**CG5174 (CG5174, isoform H), Drosophila melanogaster [A0A0B4K7G1]**

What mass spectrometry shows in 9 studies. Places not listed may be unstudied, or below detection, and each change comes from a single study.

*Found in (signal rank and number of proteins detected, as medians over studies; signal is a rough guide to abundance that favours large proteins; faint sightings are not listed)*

  embryo	rank 280 of 1600 (1 study)
  male accessory gland	rank 370 of 1500 (1 study)
  midgut	rank 540 of 2400 (1 study)
  whole body	rank 730 of 3100 (1 study)
  female reproductive tract	rank 600 of 1700 (1 study)
  head	rank 1100 of 5300 (1 study)
  S2R+ cells	rank 2100 of 4200 (1 study)

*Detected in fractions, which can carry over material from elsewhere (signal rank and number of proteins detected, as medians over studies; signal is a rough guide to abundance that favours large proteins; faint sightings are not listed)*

  S2 cells, lipid droplets	rank 420 of 4100 (1 study)

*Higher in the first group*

  indirect flight muscles of adult Drosophila melanogaster; salm knockdown vs wild type: 3.5-fold (n=2)

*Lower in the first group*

  Drosophila S2R+ cells; Fl(2)d knockdown vs lacZ control knockdown: 1.5-fold (n=4)

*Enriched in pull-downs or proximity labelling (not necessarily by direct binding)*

  NeutrAvidin pull-downs of biotinylated proteins from fat body of Drosophila melanogaster larvae 6 h after wing imaginal disc ablation; Golgi Mgat2-TurboID vs lacZ without TurboID: 11-fold (n=3)
  NeutrAvidin pull-downs of biotinylated proteins from fat body of Drosophila melanogaster larvae 6 h after wing imaginal disc ablation; cytosolic V5-TurboID vs lacZ without TurboID: 49-fold (n=3)
  NeutrAvidin pull-downs of biotinylated proteins from fat body of Drosophila melanogaster larvae 0 h after wing imaginal disc ablation; cytosolic V5-TurboID vs lacZ without TurboID: 10-fold (n=3)
  NeutrAvidin pull-downs of biotinylated proteins from fat body of non-ablated Drosophila melanogaster larvae, sampled at the 0 h time point; cytosolic V5-TurboID vs lacZ without TurboID: 63-fold (n=3)
  NeutrAvidin pull-downs of biotinylated proteins from fat body of non-ablated Drosophila melanogaster larvae, sampled at the 6 h time point; Golgi Mgat2-TurboID vs lacZ without TurboID: 5.8-fold (n=3)

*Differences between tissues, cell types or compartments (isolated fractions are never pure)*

  Drosophila melanogaster; jump muscle vs flight muscle: 2.7-fold higher (n=2)